## Arabidopsis thaliana At4g20390 (CASP-like protein 1B2)

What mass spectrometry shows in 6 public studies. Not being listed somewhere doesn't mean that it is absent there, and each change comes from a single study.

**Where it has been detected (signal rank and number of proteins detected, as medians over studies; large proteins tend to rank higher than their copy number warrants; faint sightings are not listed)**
• root | rank 2900 of 7100 (4 studies, 1400 to 4000)

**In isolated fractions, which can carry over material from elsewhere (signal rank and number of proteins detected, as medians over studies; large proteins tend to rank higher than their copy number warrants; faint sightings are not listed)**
• root, plasma membrane | rank 1300 of 4800 (1 study)

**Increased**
• Arabidopsis thaliana Col-0 plants; nitrogen starvation vs control with nitrogen: quantified only in nitrogen starvation (n=4)
• Arabidopsis thaliana plants; nitrogen starvation vs control with nitrogen, in atg5 knockout: quantified only in atg5 N starvation (n=4)
• Arabidopsis thaliana plants; nitrogen starvation vs control with nitrogen, in atg7 knockout: quantified only in atg7 N starvation (n=4)
• Arabidopsis thaliana plants; nitrogen starvation vs control with nitrogen, in atg8 nine-gene mutant: quantified only in atg8 N starvation (n=4)

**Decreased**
• roots of Arabidopsis thaliana seedlings; 48 h phosphate resupply vs continued phosphate starvation: 3.3-fold (n=4)